## Aedes aegypti 23687936 Large ribosomal subunit protein uL23 N-terminal domain-containing protein

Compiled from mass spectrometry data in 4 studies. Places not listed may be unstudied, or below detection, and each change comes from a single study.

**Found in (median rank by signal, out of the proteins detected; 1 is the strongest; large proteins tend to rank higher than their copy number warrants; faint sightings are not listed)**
midgut; #180 of 2900 (1 study)
Aag-2 cells; #180 of 1400 (1 study)
Aag-2 cells (Aedes aegypti with Chikungunya virus); #240 of 1300 (1 study)
embryo (Aedes aegypti with Wolbachia pipientis); #320 of 1000 (1 study)
testis (Aedes aegypti with Wolbachia pipientis); #500 of 2400 (1 study)
adult female; #230 of 450 (1 study)
larva; #480 of 860 (1 study)